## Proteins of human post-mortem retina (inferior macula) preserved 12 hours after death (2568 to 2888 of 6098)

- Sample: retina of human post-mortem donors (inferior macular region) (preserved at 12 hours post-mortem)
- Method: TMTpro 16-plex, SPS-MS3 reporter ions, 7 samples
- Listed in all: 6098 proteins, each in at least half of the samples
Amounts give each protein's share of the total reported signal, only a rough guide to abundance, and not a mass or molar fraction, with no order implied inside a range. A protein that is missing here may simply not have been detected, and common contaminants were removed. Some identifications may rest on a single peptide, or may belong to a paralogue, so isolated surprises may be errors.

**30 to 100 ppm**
Alanine--tRNA ligase, mitochondrial (AARS2); ATP-binding cassette sub-family F member 2 (ABCF2); 1-acyl-sn-glycerol-3-phosphate acyltransferase epsilon (AGPAT5); Angiotensinogen (AGT); Axin interactor, dorsalization-associated protein (AIDA); Aldehyde dehydrogenase family 16 member A1 (ALDH16A1); Alpha-1,3/1,6-mannosyltransferase ALG2 (ALG2); Beta-2-glycoprotein 1 (APOH); ADP-ribosylation factor GTPase-activating protein 3 (ARFGAP3); Rho guanine nucleotide exchange factor 12 (ARHGEF12); Rho guanine nucleotide exchange factor 37 (ARHGEF37); Armadillo repeat-containing protein 6 (ARMC6); Armadillo repeat-containing protein 8 (ARMC8); Actin-related protein 2/3 complex subunit 3 (ARPC3); Asparagine synthetase [glutamine-hydrolyzing] (ASNS); Autophagy-related protein 2 homolog B (ATG2B); Ubiquitin-like-conjugating enzyme ATG3 (ATG3); ATP synthase F(0) complex subunit j, mitochondrial (ATP5MJ); Ataxin-2-like protein (ATXN2L); BAG family molecular chaperone regulator 1 (BAG1); Apoptosis regulator BAX (BAX); Pre-mRNA-splicing factor SPF27 (BCAS2); Branched-chain-amino-acid aminotransferase, mitochondrial (BCAT2); Bridging integrator 3 (BIN3).
BLOC-1-related complex subunit 5 (BORCS5); Golgi-resident adenosine 3',5'-bisphosphate 3'-phosphatase (BPNT2); Bromodomain and WD repeat-containing protein 3 (BRWD3); Protein BUD31 homolog (BUD31); Phospholipid transfer protein C2CD2L (C2CD2L); Complement component C9 (C9); Cell adhesion molecule 4 (CADM4); Calcium/calmodulin-dependent protein kinase type IV (CAMK4); Calmodulin-regulated spectrin-associated protein 2 (CAMSAP2); Chromobox protein homolog 8 (CBX8); Coiled-coil domain-containing protein 124 (CCDC124); Girdin (CCDC88A); CD2 antigen cytoplasmic tail-binding protein 2 (CD2BP2); CD99 antigen-like protein 2 (CD99L2); Serine/threonine-protein kinase MRCK alpha (CDC42BPA); Cdc42 effector protein 4 (CDC42EP4); CDP-diacylglycerol--inositol 3-phosphatidyltransferase (CDIPT); CDKN2A-interacting protein (CDKN2AIP); Protein CDV3 homolog (CDV3); CGG triplet repeat-binding protein 1 (CGGBP1); Chromosome alignment-maintaining phosphoprotein 1 (CHAMP1); Probable cytosolic iron-sulfur protein assembly protein CIAO1 (CIAO1); Anamorsin (CIAPIN1); H(+)/Cl(-) exchange transporter 6 (CLCN6).
Clustered mitochondria protein homolog (CLUH); Metal transporter CNNM3 (CNNM3); Conserved oligomeric Golgi complex subunit 7 (COG7); Coronin-7 (CORO7); Heme A synthase COX15 (COX15); Complexin-1 (CPLX1); Carboxypeptidase M (CPM); Cleavage and polyadenylation specificity factor subunit 1 (CPSF1); Carnitine O-acetyltransferase (CRAT); Peroxisomal carnitine O-octanoyltransferase (CROT); Casein kinase I isoform alpha (CSNK1A1); Coxsackievirus and adenovirus receptor (CXADR); Cytochrome b5 type B (CYB5B); Lanosterol 14-alpha demethylase (CYP51A1); Disabled homolog 2-interacting protein (DAB2IP); Dystroglycan 1 (DAG1); DAZ-associated protein 1 (DAZAP1); DDB1- and CUL4-associated factor 7 (DCAF7); DDB1- and CUL4-associated factor 8 (DCAF8); Protein DDI1 homolog 2 (DDI2); ATP-dependent RNA helicase DDX18 (DDX18); Deoxyguanosine kinase, mitochondrial (DGUOK); GTP-binding protein Di-Ras1 (DIRAS1); DNA methyltransferase 1-associated protein 1 (DMAP1).
DnaJ homolog subfamily C member 10 (DNAJC10); Dedicator of cytokinesis protein 9 (DOCK9); Protein C-mannosyl-transferase DPY19L1 (DPY19L1); Eukaryotic translation initiation factor 1A, X-chromosomal (EIF1AX); Translation initiation factor eIF2B subunit gamma (EIF2B3); Eukaryotic translation initiation factor 3 subunit K (EIF3K); Eukaryotic translation initiation factor 4 gamma 3 (EIF4G3); Eukaryotic translation initiation factor 6 (EIF6); Emerin (EMD); Alpha-endosulfine (ENSA); Epidermal growth factor receptor substrate 15 (EPS15); Ergosterol biosynthetic protein 28 homolog (ERG28); Endoplasmic reticulum-Golgi intermediate compartment protein 1 (ERGIC1); Erlin-1 (ERLIN1); Exocyst complex component 8 (EXOC8); Protein FAM114A2 (FAM114A2); Constitutive coactivator of peroxisome proliferator-activated receptor gamma (FAM120B); Squalene synthase (FDFT1); NADPH:adrenodoxin oxidoreductase, mitochondrial (FDXR); Ferrochelatase, mitochondrial (FECH); Fibroblast growth factor 1 (FGF1); FH1/FH2 domain-containing protein 1 (FHOD1); Vascular endothelial growth factor receptor 1 (FLT1); FLYWCH family member 2 (FLYWCH2).
Protein farnesyltransferase/geranylgeranyltransferase type-1 subunit alpha (FNTA); Fucose-1-phosphate guanylyltransferase (FPGT); Protein furry homolog (FRY); Secreted frizzled-related protein 3 (FRZB); Galactose-1-phosphate uridylyltransferase (GALT); Guanidinoacetate N-methyltransferase (GAMT); GTPase-activating protein and VPS9 domain-containing protein 1 (GAPVD1); Lysosomal acid glucosylceramidase (GBA1); GRIP and coiled-coil domain-containing protein 2 (GCC2); Glutathione hydrolase 7 (GGT7); Beta-galactosidase-1-like protein 2 (GLB1L2); Glia maturation factor beta (GMFB); G protein pathway suppressor 2 (GPS2); Alanine aminotransferase 1 (GPT); Glutamate receptor 4 (GRIA4); Eukaryotic peptide chain release factor GTP-binding subunit ERF3A (GSPT1); General transcription factor 3C polypeptide 3 (GTF3C3); General transcription factor 3C polypeptide 4 (GTF3C4); Holocytochrome c-type synthase (HCCS); Haloacid dehalogenase-like hydrolase domain-containing protein 3 (HDHD3); Probable E3 ubiquitin-protein ligase HECTD4 (HECTD4); Huntingtin-interacting protein 1-related protein (HIP1R); HLA class II histocompatibility antigen, DR alpha chain (HLA-DRA); Signal peptide peptidase (HM13).
High mobility group nucleosome-binding domain-containing protein 3 (HMGN3); Hippocalcin-like protein 4 (HPCAL4); Histidine-rich glycoprotein (HRG); 17-beta-hydroxysteroid dehydrogenase type 2 (HSD17B2); Hsp70-binding protein 1 (HSPBP1); Iron-sulfur cluster assembly factor IBA57, mitochondrial (IBA57); Intraflagellar transport protein 25 homolog (IFT25); Insulin receptor (INSR); Protein IWS1 homolog (IWS1); Junctional adhesion molecule C (JAM3); Junction plakoglobin (JUP); BTB/POZ domain-containing protein KCTD12 (KCTD12); Kininogen-1 (KNG1); Lysosome-associated membrane glycoprotein 5 (LAMP5); La-related protein 1 (LARP1); La-related protein 7 (LARP7); Leucine carboxyl methyltransferase 1 (LCMT1); LEM domain-containing protein 2 (LEMD2); Galectin-8 (LGALS8); DNA ligase 3 (LIG3); Leucine-rich repeat, immunoglobulin-like domain and transmembrane domain-containing protein 2 (LRIT2); Leucine-rich repeat-containing protein 40 (LRRC40); Melanoma-associated antigen D2 (MAGED2); Membrane-associated guanylate kinase, WW and PDZ domain-containing protein 2 (MAGI2).
Ensconsin (MAP7); Mitogen-activated protein kinase 9 (MAPK9); MAP kinase-activated protein kinase 2 (MAPKAPK2); Mitochondrial calcium uniporter regulator 1 (MCUR1); Mediator of DNA damage checkpoint protein 1 (MDC1); Methylated-DNA--protein-cysteine methyltransferase (MGMT); MMS19 nucleotide excision repair protein homolog (MMS19); MOB-like protein phocein (MOB4); Protein MON2 homolog (MON2); Mortality factor 4-like protein 1 (MORF4L1); Large ribosomal subunit protein uL22m (MRPL22); Large ribosomal subunit protein mL39 (MRPL39); Large ribosomal subunit protein mL43 (MRPL43); Small ribosomal subunit protein mS22 (MRPS22); Small ribosomal subunit protein mS26 (MRPS26); mRNA turnover protein 4 homolog (MRTO4); ATP synthase F(0) complex subunit a (MT-ATP6); NADH-ubiquinone oxidoreductase chain 4 (MT-ND4); NADH-ubiquinone oxidoreductase chain 5 (MT-ND5); S-methyl-5'-thioadenosine phosphorylase (MTAP); Poly(A) RNA polymerase, mitochondrial (MTPAP); Protein MTSS 2 (MTSS2); Mevalonate kinase (MVK); N-alpha-acetyltransferase 10 (NAA10).
NAD kinase 2, mitochondrial (NADK2); Neurocalcin-delta (NCALD); Cytoplasmic protein NCK2 (NCK2); Nicastrin (NCSTN); NADH dehydrogenase [ubiquinone] 1 alpha subcomplex subunit 3 (NDUFA3); Nectin-1 (NECTIN1); Serine/threonine-protein kinase Nek7 (NEK7); Negative elongation factor A (NELFA); Negative elongation factor E (NELFE); Nuclear transcription factor Y subunit gamma (NFYC); Cytosolic Fe-S cluster assembly factor NUBP2 (NUBP2); NudC domain-containing protein 2 (NUDCD2); Alpha-1-acid glycoprotein 2 (ORM2); RNA polymerase II-associated factor 1 homolog (PAF1); Protein PALS1 (PALS1); Probable proline--tRNA ligase, mitochondrial (PARS2); Alpha-parvin (PARVA); Protein-L-isoaspartate O-methyltransferase domain-containing protein 1 (PCMTD1); Myomegalin (PDE4DIP); PDZ domain-containing protein 11 (PDZD11); PEX5-related protein (PEX5L); Polyhomeotic-like protein 2 (PHC2); PH-interacting protein (PHIP); Pirin (PIR).
Membrane-associated phosphatidylinositol transfer protein 2 (PITPNM2); 1-phosphatidylinositol 4,5-bisphosphate phosphodiesterase eta-2 (PLCH2); Pleckstrin homology domain-containing family O member 2 (PLEKHO2); Mitochondrial-processing peptidase subunit beta (PMPCB); Patatin-like phospholipase domain-containing protein 6 (PNPLA6); Calcium-independent phospholipase A2-gamma (PNPLA8); DNA-directed RNA polymerase II subunit RPB7 (POLR2G); Nuclear inhibitor of protein phosphatase 1 (PPP1R8); Serine/threonine-protein phosphatase 6 regulatory subunit 2 (PPP6R2); Peptidylprolyl isomerase domain and WD repeat-containing protein 1 (PPWD1); PRA1 family protein 2 (PRAF2); Lysosomal Pro-X carboxypeptidase (PRCP); Protein-tyrosine kinase 2-beta (PTK2B); Inactive tyrosine-protein kinase 7 (PTK7); Receptor-type tyrosine-protein phosphatase delta (PTPRD); Pseudouridine-5'-phosphatase (PUDP); Paxillin (PXN); R3H and coiled-coil domain-containing protein 1 (R3HCC1); Ras-related protein Rab-3B (RAB3B); Rab-3A-interacting protein (RAB3IP); Rab5 GDP/GTP exchange factor (RABGEF1); Ankycorbin (RAI14); Histone-binding protein RBBP7 (RBBP7); RNA-binding protein 27 (RBM27).
Retinol dehydrogenase 8 (RDH8); Rho-related GTP-binding protein RhoG (RHOG); Rapamycin-insensitive companion of mTOR (RICTOR); Regulator of MON1-CCZ1 complex (RMC1); Required for meiotic nuclear division protein 1 homolog (RMND1); Protein rogdi homolog (ROGDI); Retinitis pigmentosa 1-like 1 protein (RP1L1); Ras-related protein R-Ras2 (RRAS2); Ras suppressor protein 1 (RSU1); RNA polymerase-associated protein RTF1 homolog (RTF1); Replication termination factor 2 (RTF2); Protein S100-A8 (S100A8); SR-related and CTD-associated factor 4 (SCAF4); Secernin-2 (SCRN2); N-terminal kinase-like protein (SCYL1); Signal peptidase complex catalytic subunit SEC11C (SEC11C); Protein transport protein Sec16A (SEC16A); Protein transport protein Sec61 subunit alpha isoform 1 (SEC61A1); Translocation protein SEC63 homolog (SEC63); Protein sel-1 homolog 1 (SEL1L); Semaphorin-7A (SEMA7A); NAD-dependent protein deacetylase sirtuin-2 (SIRT2); NAD-dependent protein deacylase sirtuin-5, mitochondrial (SIRT5); Superkiller complex protein 2 (SKIC2).
Superkiller complex protein 3 (SKIC3); Mitochondrial carnitine/acylcarnitine carrier protein (SLC25A20); Mitochondrial outer membrane protein SLC25A46 (SLC25A46); Glucose-6-phosphate exchanger SLC37A4 (SLC37A4); Sodium-driven chloride bicarbonate exchanger (SLC4A10); Sodium- and chloride-dependent glycine transporter 1 (SLC6A9); SWI/SNF-related matrix-associated actin-dependent regulator of chromatin subfamily E member 1 (SMARCE1); SPARC-like protein 1 (SPARCL1); Spartin (SPART); Mitochondrial inner membrane m-AAA protease component paraplegin (SPG7); Signal recognition particle 19 kDa protein (SRP19); SRSF protein kinase 2 (SRPK2); Signal recognition particle receptor subunit beta (SRPRB); Serine/arginine-rich splicing factor 11 (SRSF11); Serine/arginine-rich splicing factor 6 (SRSF6); Translocon-associated protein subunit alpha (SSR1); Stomatin (STOM); Stonin-1 (STON1); Syntaxin-18 (STX18); Syntaxin-binding protein 5 (STXBP5); Sulfite oxidase, mitochondrial (SUOX); ATP-dependent RNA helicase SUPV3L1, mitochondrial (SUPV3L1); Serine/threonine-protein kinase TAO3 (TAOK3); Threonine--tRNA ligase 2, cytoplasmic (TARS3).
TBC1 domain family member 15 (TBC1D15); Transcription elongation factor A protein-like 6 (TCEAL6); Trans-Golgi network integral membrane protein 2 (TGOLN2); Protein THEM6 (THEM6); THO complex subunit 1 (THOC1); THO complex subunit 5 (THOC5); Nucleolysin TIAR (TIAL1); Mitochondrial import inner membrane translocase subunit TIM50 (TIMM50); TIP41-like protein (TIPRL); Transmembrane and coiled-coil domains protein 2 (TMCC2); Transmembrane protein 33 (TMEM33); Transmembrane protein 43 (TMEM43); Trimethyllysine dioxygenase, mitochondrial (TMLHE); Tropomodulin-3 (TMOD3); Protein disulfide-isomerase TMX3 (TMX3); Target of Myb1 membrane trafficking protein (TOM1); Mitochondrial import receptor subunit TOM22 homolog (TOMM22); Mitochondrial import receptor subunit TOM40B (TOMM40L); Torsin-1A-interacting protein 1 (TOR1AIP1); EKC/KEOPS complex subunit TP53RK (TP53RK); Tumor protein D54 (TPD52L2); Trafficking protein particle complex subunit 5 (TRAPPC5); E3 ubiquitin-protein ligase TRIM9 (TRIM9); tRNA methyltransferase 10 homolog C (TRMT10C).
Transformation/transcription domain-associated protein (TRRAP); Translocator protein (TSPO); Tetratricopeptide repeat protein 39C (TTC39C); Tetratricopeptide repeat protein 7B (TTC7B); Dolichyl-diphosphooligosaccharide--protein glycosyltransferase subunit TUSC3 (TUSC3); tRNA wybutosine-synthesizing protein 5 (TYW5); Ubiquitin-associated domain-containing protein 1 (UBAC1); Ubiquitin-conjugating enzyme E2 K (UBE2K); Ubiquitin-conjugating enzyme E2 variant 1 (UBE2V1); Ubiquitin-protein ligase E3C (UBE3C); Ubiquilin-1 (UBQLN1); Putative E3 ubiquitin-protein ligase UBR7 (UBR7); UBX domain-containing protein 6 (UBXN6); Ubiquitin carboxyl-terminal hydrolase isozyme L3 (UCHL3); Ubiquitin carboxyl-terminal hydrolase 48 (USP48); Villin-1 (VIL1); Vitamin K epoxide reductase complex subunit 1-like protein 1 (VKORC1L1); Vacuolar protein sorting-associated protein 28 homolog (VPS28); Vacuolar protein sorting-associated protein 33A (VPS33A); Serine/threonine-protein kinase VRK1 (VRK1); Wings apart-like protein homolog (WAPL); Actin-binding protein WASF3 (WASF3); WD repeat-containing protein 13 (WDR13); WD repeat-containing protein 54 (WDR54).
Methylosome protein WDR77 (WDR77); Wnt inhibitory factor 1 (WIF1); Serine/threonine-protein kinase WNK1 (WNK1); DNA repair protein complementing XP-C cells (XPC); 5'-3' exoribonuclease 2 (XRN2); YTH domain-containing protein 1 (YTHDC1); Transcriptional repressor protein YY1 (YY1); Zinc finger matrin-type protein 2 (ZMAT2); Centromere/kinetochore protein zw10 homolog (ZW10).